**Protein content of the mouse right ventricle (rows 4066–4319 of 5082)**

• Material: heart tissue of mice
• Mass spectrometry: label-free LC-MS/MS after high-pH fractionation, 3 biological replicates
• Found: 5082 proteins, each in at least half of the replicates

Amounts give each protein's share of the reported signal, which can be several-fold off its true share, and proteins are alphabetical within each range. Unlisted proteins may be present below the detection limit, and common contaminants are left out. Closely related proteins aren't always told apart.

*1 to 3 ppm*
gene,protein id,protein name
Abhd6,Q8R2Y0,Monoacylglycerol lipase ABHD6
Acbd5,Q5XG73,Acyl-CoA-binding domain-containing protein 5
Acin1,Q9JIX8,Apoptotic chromatin condensation inducer in the nucleus
Acsl4,Q9QUJ7,Long-chain-fatty-acid--CoA ligase 4
Adpgk,ENSMUSP00000026266,ADP-dependent glucokinase
Aldh16a1,ENSMUSP00000007977,"aldehyde dehydrogenase 16 family, member A1"
Aldoart2,ENSMUSP00000079022,"aldolase 1 A, retrogene 2"
Alg13,Q9D8C3,UDP-N-acetylglucosamine transferase subunit ALG13
Anapc1,P53995,Anaphase-promoting complex subunit 1
Ankrd40,Q5SUE8,Ankyrin repeat domain-containing protein 40
Ankzf1,ENSMUSP00000136163,ankyrin repeat and zinc finger domain containing 1
Apbb2,Q9DBR4,Amyloid beta precursor protein binding family B member 2
Apoc4,Q61268,Apolipoprotein C-IV
Arap1,Q4LDD4,"Arf-GAP with Rho-GAP domain, ANK repeat and PH domain-containing protein 1"
Arfgap3,ENSMUSP00000064893,ADP-ribosylation factor GTPase activating protein 3
Arhgef17,Q80U35,Rho guanine nucleotide exchange factor 17
Atg9a,ENSMUSP00000139608,autophagy related 9A
Atp2b3,ENSMUSP00000085775,"ATPase, Ca++ transporting, plasma membrane 3"
AU022252,Q5EBG8,Uncharacterized protein C1orf50 homolog
Aup1,P70295,Lipid droplet-regulating VLDL assembly factor AUP1
Aven,Q9D9K3,Cell death regulator Aven
Babam2,Q8K3W0,BRISC and BRCA1-A complex member 2
Basp1,Q91XV3,Brain acid soluble protein 1
Bche,Q03311,Cholinesterase
Bid,P70444,BH3-interacting domain death agonist
Bpnt2,Q80V26,"Golgi-resident adenosine 3',5'-bisphosphate 3'-phosphatase"
Brd4,Q9ESU6,Bromodomain-containing protein 4
Bri3bp,Q8BXV2,BRI3-binding protein
Bud31,Q6PGH1,Protein BUD31 homolog
C1qa,P98086,Complement C1q subcomponent subunit A
Casd1,Q7TN73,N-acetylneuraminate (7)9-O-acetyltransferase
Casp8,O89110,Caspase-8
Cbfb,Q08024,Core-binding factor subunit beta
Cbx5,Q61686,Chromobox protein homolog 5
Cdc42bpa,ENSMUSP00000106746,CDC42 binding protein kinase alpha
CEFIP,D3Z1D3,Cardiac-enriched FHL2-interacting protein
Cemip2,Q5FWI3,Cell surface hyaluronidase
Cetn2,Q9R1K9,Centrin-2
Cherp,ENSMUSP00000078469,calcium homeostasis endoplasmic reticulum protein
Chmp7,Q8R1T1,Charged multivesicular body protein 7
Cirbp,P60824,Cold-inducible RNA-binding protein
Clip2,Q9Z0H8,CAP-Gly domain-containing linker protein 2
Cnot3,Q8K0V4,CCR4-NOT transcription complex subunit 3
COA4,Q8BT51,"Cytochrome c oxidase assembly factor 4 homolog, mitochondrial"
Coa8,Q9CQW7,Cytochrome c oxidase assembly factor 8
Cog2,Q921L5,Conserved oligomeric Golgi complex subunit 2
Cog6,ENSMUSP00000048603,component of oligomeric golgi complex 6
Col3a1,P08121,Collagen alpha-1(III) chain
Col4a1,P02463,Collagen alpha-1(IV) chain
Col4a2,P08122,Collagen alpha-2(IV) chain
Commd10,Q8JZY2,COMM domain-containing protein 10
Cox10,Q8CFY5,"Protoheme IX farnesyltransferase, mitochondrial"
Cpeb3,ENSMUSP00000118723,cytoplasmic polyadenylation element binding protein 3
Creb1,Q01147,Cyclic AMP-responsive element-binding protein 1
Creg1,O88668,Protein CREG1
Creld2,Q9CYA0,Protein disulfide isomerase Creld2
Cstf1,Q99LC2,Cleavage stimulation factor subunit 1
Ctnnal1,O88327,Alpha-catulin
D17h6s53e,Q9Z1R4,Uncharacterized protein C6orf47 homolog
Ddx28,Q9CWT6,Probable ATP-dependent RNA helicase DDX28
Dennd5a,Q6PAL8,DENN domain-containing protein 5A
Dhx36,Q8VHK9,ATP-dependent DNA/RNA helicase DHX36
Dmxl1,ENSMUSP00000045559,Dmx-like 1
Dnajb5,O89114,DnaJ homolog subfamily B member 5
Dnajc25,A2ALW5,DnaJ homolog subfamily C member 25
Dok7,ENSMUSP00000059538,docking protein 7
Eif1b,Q9CXU9,Eukaryotic translation initiation factor 1b
Enpp3,Q6DYE8,Ectonucleotide pyrophosphatase/phosphodiesterase family member 3
ENSMUSG00000020133,Q9D7E4,UPF0449 protein C19orf25 homolog
Ephb4,ENSMUSP00000106684,Eph receptor B4
Erc2,Q6PH08,ERC protein 2
Evpl,Q9D952,Envoplakin
F9,P16294,Coagulation factor IX
Fam20b,Q8VCS3,Glycosaminoglycan xylosylkinase
Fam50a,Q9WV03,Protein FAM50A
Fgl2,P12804,Fibroleukin
Fhod1,Q6P9Q4,FH1/FH2 domain-containing protein 1
Fmnl3,Q6ZPF4,Formin-like protein 3
Fnbp1l,ENSMUSP00000124947,formin binding protein 1-like
Gabarapl1,Q8R3R8,Gamma-aminobutyric acid receptor-associated protein-like 1
Galnt1,O08912,Polypeptide N-acetylgalactosaminyltransferase 1
Gap43,P06837,Neuromodulin
Gatd1,Q8BFQ8,Glutamine amidotransferase-like class 1 domain-containing protein 1
Gfod1,Q3UHD2,Glucose-fructose oxidoreductase domain-containing protein 1
Ggt5,Q9Z2A9,Glutathione hydrolase 5 proenzyme
Gid8,Q9D7M1,Glucose-induced degradation protein 8 homolog
Gigyf2,Q6Y7W8,GRB10-interacting GYF protein 2
Gnb3,Q61011,Guanine nucleotide-binding protein G(I)/G(S)/G(T) subunit beta-3
Gp1bb,ENSMUSP00000059270,"glycoprotein Ib, beta polypeptide"
Gp5,ENSMUSP00000051895,glycoprotein 5 (platelet)
Gpx8,Q9D7B7,Probable glutathione peroxidase 8
Gsdmd,Q9D8T2,Gasdermin-D
H2az2/H2az1,Q3THW5,Histone H2A.V
Hdac2,ENSMUSP00000019911,histone deacetylase 2
Hdac4,Q6NZM9,Histone deacetylase 4
Heatr3,Q8BQM4,HEAT repeat-containing protein 3
Hemk2,Q6SKR2,Methyltransferase HEMK2
Hexa,P29416,Beta-hexosaminidase subunit alpha
Hip1r,Q9JKY5,Huntingtin-interacting protein 1-related protein
Hmgcs1,Q8JZK9,"Hydroxymethylglutaryl-CoA synthase, cytoplasmic"
Htra1,Q9R118,Serine protease HTRA1
Htt,ENSMUSP00000078945,huntingtin
Hyal2,O35632,Hyaluronidase-2
Il6st,Q00560,Interleukin-6 receptor subunit beta
Inpp4a,ENSMUSP00000110583,"inositol polyphosphate-4-phosphatase, type I"
Iqgap2,Q3UQ44,Ras GTPase-activating-like protein IQGAP2
Itpkb,ENSMUSP00000069851,"inositol 1,4,5-trisphosphate 3-kinase B"
Kcnj8,ENSMUSP00000032374,"potassium inwardly-rectifying channel, subfamily J, member 8"
Kdm1a,Q6ZQ88,Lysine-specific histone demethylase 1A
L1cam,ENSMUSP00000099935,L1 cell adhesion molecule
Letmd1,Q924L1,LETM1 domain-containing protein 1
Lgals3bp,Q07797,Galectin-3-binding protein
Lin7a,Q8JZS0,Protein lin-7 homolog A
Lrrc8a,Q80WG5,Volume-regulated anion channel subunit LRRC8A
Lrrc8c,Q8R502,Volume-regulated anion channel subunit LRRC8C
Maged1,Q9QYH6,Melanoma-associated antigen D1
Man2a1,P27046,Alpha-mannosidase 2
Map1a,ENSMUSP00000092223,microtubule-associated protein 1 A
Map3k4,O08648,Mitogen-activated protein kinase kinase kinase 4
Marchf5,Q3KNM2,E3 ubiquitin-protein ligase MARCHF5
Masp2,Q91WP0,Mannan-binding lectin serine protease 2
Mettl15,Q9DCL4,12S rRNA N(4)-cytidine methyltransferase METTL15
Mical3,Q8CJ19,[F-actin]-monooxygenase MICAL3
Micall1,Q8BGT6,MICAL-like protein 1
Mkl2,ENSMUSP00000009713,MKL/myocardin-like 2
Mon2,Q80TL7,Protein MON2 homolog
Mpdz,Q8VBX6,Multiple PDZ domain protein
Mrpl52,Q9D0Y8,Large ribosomal subunit protein mL52
Mrvi1,ENSMUSP00000114578,MRV integration site 1
Mta1,Q8K4B0,Metastasis-associated protein MTA1
Mthfd1l,Q3V3R1,"Monofunctional C1-tetrahydrofolate synthase, mitochondrial"
Mthfd2l,D3YZG8,"Bifunctional methylenetetrahydrofolate dehydrogenase/cyclohydrolase 2, mitochondrial"
Mttp,O08601,Microsomal triglyceride transfer protein large subunit
Myadm,O35682,Myeloid-associated differentiation marker
Naa30,ENSMUSP00000041450,"N(alpha)-acetyltransferase 30, NatC catalytic subunit"
Naa35,Q6PHQ8,"N-alpha-acetyltransferase 35, NatC auxiliary subunit"
Ncor2,ENSMUSP00000107033,nuclear receptor co-repressor 2
Necap1,Q9CR95,Adaptin ear-binding coat-associated protein 1
Nefl,P08551,Neurofilament light polypeptide
Nemf,Q8CCP0,Ribosome quality control complex subunit NEMF
Neo1,P97798,Neogenin
Ngp,O08692,Neutrophilic granule protein
Nhp2,Q9CRB2,H/ACA ribonucleoprotein complex subunit 2
Nipsnap3b,Q9CQE1,Protein NipSnap homolog 3B
Nop58,Q6DFW4,Nucleolar protein 58
Nova2,ENSMUSP00000134257,neuro-oncological ventral antigen 2
Nt5m,Q8VCE6,"5'(3')-deoxyribonucleotidase, mitochondrial"
Nudt15,Q8BG93,Nucleotide triphosphate diphosphatase NUDT15
Nudt18,Q3U2V3,8-oxo-dGDP phosphatase NUDT18
Nup35,Q8R4R6,Nucleoporin NUP35
Nup37,Q9CWU9,Nucleoporin Nup37
Ocrl,Q6NVF0,Inositol polyphosphate 5-phosphatase OCRL
Osbp2,Q5QNQ6,Oxysterol-binding protein 2
Osbpl3,Q9DBS9,Oxysterol-binding protein-related protein 3
Pcbp4,ENSMUSP00000024260,poly(rC) binding protein 4
Pctp,ENSMUSP00000020864,phosphatidylcholine transfer protein
Pde6d,O55057,"Retinal rod rhodopsin-sensitive cGMP 3',5'-cyclic phosphodiesterase subunit delta"
Pex1,Q5BL07,Peroxisomal ATPase PEX1
Pex39,Q9D727,Peroxisomal biogenesis factor 39
Pex5,O09012,Peroxisomal targeting signal 1 receptor
Pex6,Q99LC9,Peroxisomal ATPase PEX6
Pgpep1,Q9ESW8,Pyroglutamyl-peptidase 1
Pigt,Q8BXQ2,GPI-anchor transamidase component PIGT
Pip4k2a,O70172,Phosphatidylinositol 5-phosphate 4-kinase type-2 alpha
Plekha2,Q9ERS5,Pleckstrin homology domain-containing family A member 2
Plgrkt,Q9D3P8,Plasminogen receptor (KT)
Pltp,P55065,Phospholipid transfer protein
Plxdc2,Q9DC11,Plexin domain-containing protein 2
Pofut1,Q91ZW2,GDP-fucose protein O-fucosyltransferase 1
Polr2d,Q9D7M8,DNA-directed RNA polymerase II subunit RPB4
Ppfibp2,O35711,Liprin-beta-2
Ppm1j,Q149T7,Protein phosphatase 1J
Ppp1r18,Q8BQ30,Phostensin
Ppp2r2d,Q925E7,Serine/threonine-protein phosphatase 2A 55 kDa regulatory subunit B delta isoform
Prkce,P16054,Protein kinase C epsilon type
Prmt3,Q922H1,Protein arginine N-methyltransferase 3
Proc,P33587,Vitamin K-dependent protein C
Psat1,Q99K85,Phosphoserine aminotransferase
Psmb10,O35955,Proteasome subunit beta type-10
Ptcd1,Q8C2E4,"Pentatricopeptide repeat-containing protein 1, mitochondrial"
Ptpn2,Q06180,Tyrosine-protein phosphatase non-receptor type 2
Ptpra,P18052,Receptor-type tyrosine-protein phosphatase alpha
Pxk,ENSMUSP00000035265,PX domain containing serine/threonine kinase
Pycr2,Q922Q4,Pyrroline-5-carboxylate reductase 2
Rab23,ENSMUSP00000085625,"RAB23, member RAS oncogene family"
Rab31,Q921E2,Ras-related protein Rab-31
Rab4b,Q91ZR1,Ras-related protein Rab-4B
Rabac1,Q9Z0S9,Prenylated Rab acceptor protein 1
Rabgef1,Q9JM13,Rab5 GDP/GTP exchange factor
Rad50,ENSMUSP00000020649,RAD50 homolog (S. cerevisiae)
Ranbp10,ENSMUSP00000040045,RAN binding protein 10
Rapgef2,ENSMUSP00000113778,Rap guanine nucleotide exchange factor (GEF) 2
Raver1,Q9CW46,Ribonucleoprotein PTB-binding 1
Rbm10,Q99KG3,RNA-binding protein 10
Rbm17,Q8JZX4,Splicing factor 45
Rbm26,ENSMUSP00000097901,RNA binding motif protein 26
Rbms2,Q8VC70,"RNA-binding motif, single-stranded-interacting protein 2"
Rnf207,Q3V3A7,RING finger protein 207
Rnf40,ENSMUSP00000033088,ring finger protein 40
Rps6ka4,ENSMUSP00000025903,"ribosomal protein S6 kinase, polypeptide 4"
Schip1,P0DPB4,Schwannomin-interacting protein 1
Sdf4,Q61112,45 kDa calcium-binding protein
Sec24a,Q3U2P1,Protein transport protein Sec24A
Seh1l,Q8R2U0,Nucleoporin SEH1
Sel1l,Q9Z2G6,Protein sel-1 homolog 1
Selp,Q01102,P-selectin
Septin6,Q9R1T4,Septin-6
Sfr1,Q8BP27,Swi5-dependent recombination DNA repair protein 1 homolog
Sh2b1,Q91ZM2,SH2B adapter protein 1
Sh2d4a,Q9D7V1,SH2 domain-containing protein 4A
Sh3pxd2a,O89032,SH3 and PX domain-containing protein 2A
Sin3a,Q60520,Paired amphipathic helix protein Sin3a
Sirpa,P97797,Tyrosine-protein phosphatase non-receptor type substrate 1
Slc25a15,Q9WVD5,Mitochondrial ornithine transporter 1
Slc30a1,Q60738,Proton-coupled zinc antiporter SLC30A1
Smad4,P97471,Mothers against decapentaplegic homolog 4
Smap1,Q91VZ6,Stromal membrane-associated protein 1
Snrnp40,Q6PE01,U5 small nuclear ribonucleoprotein 40 kDa protein
Snx17,Q8BVL3,Sorting nexin-17
Snx18,ENSMUSP00000104864,sorting nexin 18
Spast,Q9QYY8,Spastin
Ssu72,Q9CY97,RNA polymerase II subunit A C-terminal domain phosphatase SSU72
Stam2,O88811,Signal transducing adapter molecule 2
Stt3a,P46978,Dolichyl-diphosphooligosaccharide--protein glycosyltransferase subunit STT3A
Stx2,ENSMUSP00000031378,syntaxin 2
Sytl2,Q99N50,Synaptotagmin-like protein 2
Tacc1,ENSMUSP00000081043,"transforming, acidic coiled-coil containing protein 1"
Tap2,P36371,Antigen peptide transporter 2
Taz,ENSMUSP00000109818,tafazzin
Tbc1d24,Q3UUG6,TBC1 domain family member 24
Tcn2,O88968,Transcobalamin-2
Tex264,E9Q137,Testis-expressed protein 264 homolog
Tgfbr3,ENSMUSP00000031224,"transforming growth factor, beta receptor III"
Tle5,P63002,TLE family member 5
Tmed1,Q3V009,Transmembrane emp24 domain-containing protein 1
Tmed5,Q9CXE7,Transmembrane emp24 domain-containing protein 5
Tmub1,Q9JMG3,Transmembrane and ubiquitin-like domain-containing protein 1
Trp53i11,Q4QQM4,Tumor protein p53-inducible protein 11
Tsr2,ENSMUSP00000108303,TSR2 20S rRNA accumulation
Ubash3b,Q8BGG7,Ubiquitin-associated and SH3 domain-containing protein B
Ube2b,P63147,Ubiquitin-conjugating enzyme E2 B
Ube4b,Q9ES00,Ubiquitin conjugation factor E4 B
Ublcp1,Q8BGR9,Ubiquitin-like domain-containing CTD phosphatase 1
Uqcc6,Q8BTC1,Ubiquinol-cytochrome c reductase complex assembly factor 6
Usp2,O88623,Ubiquitin carboxyl-terminal hydrolase 2
Wbp11,Q923D5,WW domain-binding protein 11
Wdr45,Q91VM3,WD repeat domain phosphoinositide-interacting protein 4
Wdr47,Q8CGF6,WD repeat-containing protein 47
Wdtc1,Q80ZK9,WD and tetratricopeptide repeats protein 1
Wipf3,ENSMUSP00000120240,"WAS/WASL interacting protein family, member 3"
Zbtb7a,O88939,Zinc finger and BTB domain-containing protein 7A
Zc2hc1a,Q8BJH1,Zinc finger C2HC domain-containing protein 1A
Zc3h7b,ENSMUSP00000105181,zinc finger CCCH type containing 7B
Zfyve21,Q8VCM3,Zinc finger FYVE domain-containing protein 21